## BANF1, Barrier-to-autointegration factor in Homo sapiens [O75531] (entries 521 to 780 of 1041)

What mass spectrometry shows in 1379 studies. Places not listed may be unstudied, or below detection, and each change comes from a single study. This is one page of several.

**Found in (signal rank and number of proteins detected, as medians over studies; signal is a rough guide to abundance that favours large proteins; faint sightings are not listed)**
- inner foreskin	#380 of 580 (1 study)
- QH cells	#930 of 3500 (1 study)
- iPSC-derived neurons	#1300 of 6600 (5 studies, 260 to 4400)
- D283 Med cells	#1500 of 9600 (1 study)
- A549 cells (Homo sapiens with Severe acute respiratory syndrome coronavirus 2)	#1000 of 4100 (4 studies, 110 to 1600)
- MD55A3 cells	#1400 of 7700 (1 study)
- enteroids	#1300 of 6300 (1 study)
- colon goblet cells	#1300 of 6800 (1 study)
- HFFF-TERT fibroblasts (Homo sapiens with Vaccinia virus)	#1300 of 6900 (2 studies, 1100 to 1500)
- HPDE cells	#800 of 2500 (1 study)
- BT-20 cells	#1200 of 6000 (2 studies, 700 to 1800)
- HFFF-TERT fibroblasts	#1300 of 6900 (2 studies, 990 to 1700)
- OSU-CLL cells	#460 of 840 (1 study)
- SU.86.86 cells	#1400 of 7900 (1 study)
- liver spheroids	#1200 of 5900 (1 study)
- placental villi	#930 of 3200 (1 study)
- subcutaneous adipose tissue	#910 of 3100 (4 studies, 300 to 1200)
- gingival crevicular fluid	#490 of 880 (1 study)
- limbal epithelial stem cells	#1100 of 4100 (1 study)
- bronchoalveolar lavage fluid	#930 of 3200 (2 studies, 620 to 1200)
- 1BR3-hTERT cells	#1400 of 7400 (1 study)
- left ventricle	#1200 of 5000 (5 studies, 500 to 1700)
- RPE1 cells	#910 of 3000 (5 studies, 120 to 1500)
- esophagus	#1100 of 4600 (4 studies, 390 to 1300)
- Purkinje cells	#970 of 3400 (1 study)
- HGEK-16 gingival keratinocytes (Homo sapiens with Aggregatibacter actinomycetemcomitans)	#960 of 3300 (1 study)
- reticulocytes	#570 of 1200 (1 study)
- placental villi (Homo sapiens with Zika virus)	#950 of 3200 (1 study)
- 22Rv1 cells	#1200 of 5100 (9 studies, middle half 950 to 1300)
- OKF6/TERT1 cells	#1100 of 4100 (1 study)
- LS180 cells	#1700 of 11000 (1 study)
- tumor pericytes	#1300 of 5600 (1 study)
- breast lobules	#500 of 900 (1 study)
- SW480 cells	#1300 of 6100 (8 studies, middle half 750 to 1500)
- cartilage chondrocytes	#940 of 3100 (1 study)
- U1 cells (Homo sapiens with Human immunodeficiency virus 1)	#1400 of 6400 (1 study)
- blood	#1000 of 3400 (1 study)
- MOLT-4 cells	#1300 of 5600 (2 studies, 1100 to 1500)
- trigeminal ganglion	#830 of 2300 (1 study)
- endothelial cells	#1100 of 4300 (1 study)
- carotid atherosclerotic plaque	#960 of 3000 (2 studies, 860 to 1000)
- urothelial cells	#1500 of 7500 (1 study)
- HFFF2 cells	#1400 of 6700 (1 study)
- NUGC-4 cells	#840 of 2300 (1 study)
- pancreatic tumor epithelium	#990 of 3200 (1 study)
- HGEK-16 gingival keratinocytes (Homo sapiens with Aggregatibacter aphrophilus)	#1000 of 3300 (1 study)
- HCA2 fibroblasts	#780 of 2000 (1 study)
- WM-266-4 cells	#880 of 2500 (1 study)
- granulosa cells	#1100 of 4000 (4 studies, 100 to 1700)
- HFFF2 cells (Homo sapiens with Human betaherpesvirus 5)	#1500 of 6800 (1 study)
- H292 cells	#730 of 1700 (1 study)
- middle temporal gyrus	#1000 of 3200 (1 study)
- coronary artery	#530 of 880 (1 study)
- pancreatic islets	#1200 of 4700 (3 studies, 460 to 1700)
- NB1 cells	#1600 of 8300 (2 studies, 270 to 3000)
- lung tumor	#1200 of 4700 (5 studies, 360 to 2900)
- bone marrow plasma cells	#1300 of 4900 (2 studies, 190 to 2400)
- cancer cell lines	#1500 of 6900 (2 studies, 1300 to 1700)
- myotubes	#880 of 2300 (2 studies, 670 to 1100)
- air-liquid interface bronchial epithelial cultures (Homo sapiens with Rhinovirus C)	#800 of 1900 (1 study)
- kidney tubular epithelial cells	#1800 of 9200 (1 study)
- HGEK-16 gingival keratinocytes (Homo sapiens with Aggregatibacter aphrophilus with Aggregatibacter actinomycetemcomitans)	#1100 of 3300 (1 study)
- RT-112 cells	#940 of 2600 (2 studies, 74 to 1800)
- UM-UC-3 cells	#1200 of 4100 (2 studies, 290 to 2100)
- LNCaP AI cells	#1500 of 6700 (1 study)
- adipocytes	#1100 of 3700 (2 studies, 780 to 1500)
- endometrium	#1200 of 4000 (1 study)
- MRC-5 cells (Homo sapiens with Simian adenovirus Y25 with Severe acute respiratory syndrome coronavirus 2)	#1400 of 5900 (1 study)
- medulloblastoma tumor	#1700 of 8300 (1 study)
- VL-17A cells	#1500 of 6100 (1 study)
- glioma stem cells	#1700 of 8500 (2 studies, 220 to 3200)
- jejunal enterocytes	#1500 of 6200 (1 study)
- low-density neutrophils	#1100 of 3200 (1 study)
- MO3.13 cells	#840 of 2000 (3 studies, 480 to 1900)
- Hs 578T cells	#1400 of 5600 (2 studies, 680 to 2100)
- NCI-H1568 cells	#1600 of 7200 (1 study)
- urothelial cells (Homo sapiens with BK polyomavirus)	#1600 of 7500 (1 study)
- iPS cells	#1100 of 3400 (5 studies, 200 to 1500)
- sensorimotor cortex	#1100 of 3200 (1 study)
- kidney	#1100 of 3100 (6 studies, 410 to 1800)
- peripheral blood mononuclear cells	#1500 of 6100 (4 studies, 170 to 2900)
- OCI-Ly1 cells	#1700 of 7900 (1 study)
- gingival fibroblasts (Homo sapiens with Human alphaherpesvirus 1)	#1400 of 5200 (1 study)
- iPSC-derived neural stem cells	#740 of 1500 (1 study)
- renal proximal tubular epithelial cells	#1700 of 7500 (1 study)
- CD4+ CAR-T cells	#1400 of 5100 (1 study)
- Huh1 cells	#1500 of 5900 (2 studies, 640 to 2300)
- renal proximal tubular epithelial cells (Homo sapiens with BK polyomavirus)	#1700 of 7500 (1 study)
- Calu-3 cells	#1700 of 7400 (2 studies, 330 to 3000)
- testis	#1200 of 3900 (2 studies, 1100 to 1300)
- craniopharyngioma	#1200 of 3600 (1 study)
- Hep3B2.1-7 cells	#1600 of 6600 (1 study)
- coronary artery smooth muscle cells	#1200 of 3600 (2 studies, 980 to 1400)
- HepaRG cells	#930 of 2200 (2 studies, 850 to 1000)
- HGEK-16 gingival keratinocytes	#1100 of 3100 (1 study)
- heart left ventricle	#1300 of 4300 (4 studies, 970 to 1500)
- 3D intestinal model (Homo sapiens with Entamoeba histolytica)	#700 of 1200 (1 study)
- dental pulp stem cells	#1300 of 4400 (1 study)
- liver metastasis	#1700 of 7000 (1 study)
- ovarian carcinoma	#1300 of 4400 (1 study)
- iPSC-derived neural stem cells (Homo sapiens with Dengue virus)	#780 of 1500 (1 study)
- HEK293 Flp-In cells	#1900 of 8400 (1 study)
- LN-229 cells	#1100 of 2900 (1 study)
- EGI-1 cells	#1500 of 5800 (1 study)
- TEX cells	#1700 of 6800 (1 study)
- MFM223 and MDA-MB-231 cells	#1700 of 6900 (1 study)
- NT2-D1 cells	#1400 of 4800 (1 study)
- BxPC-3 cells	#1200 of 3300 (3 studies, 560 to 1200)
- OE19 cells	#1200 of 3200 (1 study)
- olfactory mucosa	#1200 of 3300 (1 study)
- pancreas	#1100 of 2600 (5 studies, 270 to 1200)
- MDA-MB-231-LM2 cells	#1600 of 5600 (1 study)
- iPSC-derived astrocytes	#1700 of 6800 (4 studies, 990 to 3600)
- Hs68 cells	#710 of 1200 (1 study)
- trophectoderm-like cells	#1900 of 8600 (1 study)
- LNCaP cells	#1700 of 6300 (5 studies, 180 to 3400)
- oocytes	#920 of 1900 (1 study)
- blood neutrophils	#1300 of 3900 (8 studies, middle half 930 to 1900)
- trophoblast stem cells	#1500 of 5200 (2 studies, 680 to 2400)
- white matter	#1300 of 3600 (1 study)
- hepatocyte spheroids	#1200 of 3200 (3 studies, 650 to 1800)
- retina	#1400 of 4100 (2 studies, 370 to 2400)
- dorsolateral prefrontal cortex	#1200 of 2800 (1 study)
- valve interstitial cells	#1900 of 7600 (1 study)
- nasal epithelium ALI culture	#1400 of 4300 (1 study)
- lung airway cells	#840 of 1500 (1 study)
- retinal pigment epithelium	#1800 of 7100 (1 study)
- NCI-H23 cells	#1600 of 5400 (2 studies, 700 to 2500)
- intrahepatic cholangiocarcinoma cell lines	#1100 of 2700 (1 study)
- VM-Cub-1 cells	#1100 of 2400 (1 study)
- ocular surface	#880 of 1600 (1 study)
- endometrial stromal cells	#800 of 1300 (1 study)
- SNU-423 cells	#1800 of 6600 (1 study)
- left ventricle myocardium	#950 of 1800 (2 studies, 320 to 1600)
- macrophages	#1300 of 3600 (2 studies, 910 to 1800)
- intestinal organoid monolayers (Homo sapiens with microbial community)	#1800 of 6300 (1 study)
- adrenal gland	#1800 of 6300 (3 studies, 480 to 2100)
- C-33 A cells	#830 of 1400 (1 study)
- iPSC-derived neural stem cells (Homo sapiens with Zika virus)	#870 of 1500 (1 study)
- intracellular in epithelial cells (Pseudomonas aeruginosa with Homo sapiens)	#1500 of 4200 (1 study)
- dermal microvascular endothelial cells	#1900 of 6700 (2 studies, 200 to 3500)
- gastric tumor stroma	#900 of 1500 (1 study)
- SNU-C5 cells (Homo sapiens with Escherichia coli)	#2200 of 9100 (1 study)
- tear fluid	#1300 of 3100 (2 studies, 910 to 1600)
- Huh7 cells (Homo sapiens with Severe acute respiratory syndrome coronavirus 2)	#1800 of 5900 (2 studies, 670 to 2900)
- intermediate monocytes	#1500 of 4100 (1 study)
- SNU-C5 cells	#2100 of 8000 (1 study)
- platelets	#1400 of 3500 (3 studies, 840 to 2200)
- H4 neuroglioma cells	#1400 of 3500 (1 study)
- 293T cells	#1700 of 5400 (2 studies, 1100 to 2400)
- differentiated neural progenitor cells	#1800 of 5900 (1 study)
- glioblastoma stem cells	#1300 of 2900 (2 studies, 1100 to 1500)
- kidney cortex	#1600 of 4600 (2 studies, 1200 to 2000)
- pelvis bone marrow	#1800 of 5500 (1 study)
- oral squamous cell carcinoma	#1600 of 4600 (1 study)
- gastric tumor tissue immune cells	#980 of 1600 (1 study)
- metastatic pancreatic ductal adenocarcinoma tumor	#2000 of 7000 (1 study)
- cancer-associated fibroblasts	#2000 of 6700 (2 studies, 1700 to 2300)
- EA.hy926 cells	#2200 of 7900 (2 studies, 210 to 4200)
- exocrine pancreas parenchyma	#1200 of 2500 (1 study)
- amygdala	#1000 of 1700 (1 study)
- tumor interstitial fluid	#1200 of 2200 (1 study)
- fibroblastic foci	#1300 of 2700 (1 study)
- MCF7 and T47D cells	#2200 of 7400 (1 study)
- breast tumor	#1500 of 3700 (8 studies, middle half 860 to 2800)
- ARPE-19 cells	#2000 of 6600 (2 studies, 1400 to 2700)
- cerebral cortex	#1900 of 5600 (3 studies, 1300 to 4000)
- HT-1080 cells	#1800 of 5000 (5 studies, 550 to 2700)
- outer annulus fibrosus	#990 of 1500 (1 study)
- glioblastoma tumor	#1400 of 3100 (1 study)
- prostate tumor xenograft	#980 of 1500 (1 study)
- skull bone marrow	#1700 of 4300 (1 study)
- right atrium	#1800 of 5200 (2 studies, 1700 to 2000)
- bone marrow mesenchymal stem cells	#1100 of 1700 (1 study)
- gastric tumor tissue	#990 of 1500 (1 study)
- Caco-2 cells	#1700 of 4500 (7 studies, 580 to 3200)
- UMRC-2 cells	#1300 of 2400 (1 study)
- A673 cells	#2000 of 5900 (2 studies)
- hepatocytes	#1700 of 4100 (7 studies, 860 to 2100)
- urine	#1300 of 2400 (2 studies, 920 to 1700)
- iris	#1400 of 2800 (1 study)
- Calu-3 cells (Homo sapiens with Severe acute respiratory syndrome coronavirus 2)	#2300 of 7400 (4 studies, 360 to 4100)
- pancreatic stroma	#1200 of 2000 (1 study)
- heart	#1600 of 3500 (4 studies, 690 to 2600)
- left atrium	#2000 of 5300 (1 study)
- RMG-1 cells	#1400 of 2500 (1 study)
- pancreatic tumor stroma	#1200 of 1900 (1 study)
- cerebellum	#1600 of 3300 (3 studies, 1000 to 1700)
- SW480 and SW620 cells	#1700 of 3700 (1 study)
- nasal epithelium ALI culture (Homo sapiens with Severe acute respiratory syndrome coronavirus 2)	#1800 of 4300 (1 study)
- iPSC-derived neuronal cells	#2400 of 7600 (1 study)
- ABC-1 cells	#1600 of 3300 (1 study)
- SK-MEL-28 cells	#3000 of 11000 (1 study)
- premotor cortex	#1700 of 3700 (1 study)
- NCI-H838 cells	#1600 of 3100 (1 study)
- 293T cells (Homo sapiens with Severe acute respiratory syndrome coronavirus 2)	#2500 of 7600 (1 study)
- hippocampus	#1900 of 4100 (3 studies, 1100 to 3700)
- podocytes	#1400 of 2400 (1 study)
- CHME3 cells	#1800 of 3800 (1 study)
- OMM2.3 cells	#1700 of 3300 (1 study)
- neural stem cells	#2800 of 8400 (2 studies, 290 to 5300)
- naive pluripotent stem cells	#2000 of 4300 (1 study)
- N/TERT-1 keratinocytes	#2500 of 6900 (1 study)
- blood platelets	#1800 of 3700 (2 studies, 1800 to 1900)
- NCI-H292 cells	#2400 of 6000 (1 study)
- ovarian clear cell carcinoma cells	#2400 of 6100 (1 study)
- HBLAK cells	#1500 of 2400 (1 study)
- vertebra bone marrow	#2300 of 5400 (1 study)
- U251 cells	#2300 of 5400 (3 studies, 470 to 3800)
- 1411H cells	#1400 of 2100 (1 study)
- Caco-2 cells (Homo sapiens with Severe acute respiratory syndrome coronavirus 2)	#2300 of 5100 (4 studies, 460 to 3300)
- BT12 cells	#1600 of 2400 (1 study)
- OECM-1 cells	#2700 of 6700 (1 study)
- prostate cancer organoids	#2800 of 7100 (1 study)
- T2 cells	#2300 of 4700 (1 study)
- anus	#1700 of 2600 (1 study)
- uterine fluid	#1700 of 2400 (1 study)
- Tig120 fibroblasts	#2000 of 3500 (1 study)
- lymphoblastoid cells	#2000 of 3600 (2 studies, 1500 to 2500)
- ventricular zone	#1700 of 2600 (1 study)
- dermal lymphatic endothelial cells	#2300 of 4600 (1 study)
- BT-549 cells	#2400 of 4800 (3 studies, 220 to 2500)
- iPSC-derived microglia	#2800 of 6500 (3 studies, 360 to 2900)
- pancreatic neuroendocrine neoplasm	#2900 of 7000 (1 study)
- epithelial cells	#1800 of 2900 (1 study)
- microglia	#2900 of 7200 (1 study)
- HaCaT cells (Homo sapiens with Human alphaherpesvirus 1)	#2600 of 5800 (1 study)
- Ishikawa cells	#2600 of 5400 (2 studies, 2000 to 3200)
- IMR-90 cells	#3100 of 7500 (1 study)
- brain organoids (Homo sapiens with Oropouche virus)	#2600 of 5200 (1 study)
- CD8+ T cell clones	#2000 of 2800 (1 study)
- cervical squamous cell carcinoma cells	#2900 of 6300 (1 study)
- frontal cortex	#2700 of 5100 (2 studies, 1900 to 3400)
- thoracic aorta	#3100 of 6800 (1 study)
- RERF-LC-KJ cells	#2200 of 3300 (1 study)
- iPSC-derived cardioids	#2600 of 4600 (1 study)
- tumor	#3000 of 6200 (1 study)
- iPSC-derived retinal pigment epithelium	#3500 of 7600 (1 study)
- honeycomb cyst airway	#2400 of 3500 (1 study)
- midbrain organoids	#3300 of 6300 (1 study)
- pericytes (Homo sapiens with Severe acute respiratory syndrome coronavirus 2)	#3400 of 6500 (1 study)
- K029A cells	#3400 of 6300 (1 study)
- pericytes (Homo sapiens with Human immunodeficiency virus 1 with Severe acute respiratory syndrome coronavirus 2)	#3600 of 6500 (1 study)
- MEL202 R625G-DEG cells	#4100 of 7900 (1 study)
- iPSC-derived endothelial cells	#3800 of 6700 (1 study)
- pericytes	#3700 of 6500 (1 study)
- primary hepatocytes	#3400 of 5400 (2 studies, 3300 to 3500)
- pleura	#3600 of 5500 (1 study)
- placenta barrier model	#4200 of 7200 (1 study)
- synovial membrane	#4100 of 7000 (1 study)
- substantia nigra	#3600 of 5200 (1 study)
- CA1 region of hippocampus	#3700 of 5300 (1 study)
- KBM-7 cells	#4700 of 7500 (1 study)
- LM2 cells	#4600 of 7100 (1 study)
- prefrontal cortex	#5900 of 8500 (1 study)

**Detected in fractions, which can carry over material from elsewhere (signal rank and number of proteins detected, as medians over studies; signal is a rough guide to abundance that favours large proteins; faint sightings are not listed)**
- RL95-2 cells, extracellular vesicles	#20 of 1400 (1 study)
- U2OS cells, chromatin	#41 of 3600 (2 studies, 29 to 53)
- NCCIT cells, membranes	#65 of 3400 (1 study)
- naive pluripotent stem cells, chromatin	#86 of 5600 (1 study)
- RPE1 cells, DNA-protein cross-links	#60 of 2200 (1 study)